## Schizosaccharomyces pombe cue3 CUE domain-containing protein 3

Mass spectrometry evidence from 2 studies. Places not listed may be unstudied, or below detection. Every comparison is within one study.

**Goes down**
- phosphate-free medium for 8 h vs before starvation [Schizosaccharomyces pombe whole-cell lysates]: 1.8×
- phosphate-free medium for 12 h vs before starvation [Schizosaccharomyces pombe whole-cell lysates]: 2.1×
- phosphate-free medium for 24 h vs before starvation [Schizosaccharomyces pombe whole-cell lysates]: 3.5×
- phosphate starvation for 12 h vs phosphate-replete medium [culture medium of Schizosaccharomyces pombe cells grown in defined synthetic medium for 12 h]: 1.6× (n=3)